# Compounds identified by LC-MS/MS in pooled tissues of Hypericum longistylum

Hypericum longistylum is a shrubby member of the St John's wort genus native to China. Plants in this genus are known for phenolic natural products such as xanthones, flavonoids, prenylated phloroglucinols and naphthodianthrones. Extracts from several tissues of the plant were pooled, and compounds were named by matching their fragment spectra against reference libraries.

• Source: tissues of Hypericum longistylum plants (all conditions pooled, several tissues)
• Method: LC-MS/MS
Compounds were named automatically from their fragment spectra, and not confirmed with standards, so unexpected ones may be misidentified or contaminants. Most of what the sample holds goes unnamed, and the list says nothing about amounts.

• 2-Isopropylmalic acid
• 3-O-Feruloylquinic acid
• 4-Hydroxy-3-(3-methylbut-2-enyl)benzoic acid
• 5'-Methylthioadenosine
• Arginine
• Caffeic acid
• Caffeoylquinic acid
• Chlorogenic acid
• Choline
• Citric acid
• Dihydroactinidiolide
• Dihydrokaempferol
• Glutamine
• Isomangiferin
• Jasmonic acid
• Loliolide
• Malic acid
• Meglutol
• N-Acetyltryptophan
• N6-Threonylcarbamoyladenosine
• Pantothenic acid
• Phenylalanine
• Pinocembrin
• Proline
• Quinic acid
• Riboflavin
• Suberic acid
• Syringaldehyde
• Syringic acid
• Tryptophan

Alongside primary metabolites such as amino acids and the citric-cycle acids citrate and malate, the list holds many phenylpropanoids, including caffeic acid and several hydroxycinnamoyl-quinic acid esters such as chlorogenic acid. The flavonoids dihydrokaempferol and pinocembrin and the xanthone C-glucoside isomangiferin fit the genus's known chemistry. Loliolide and dihydroactinidiolide are breakdown products of carotenoids.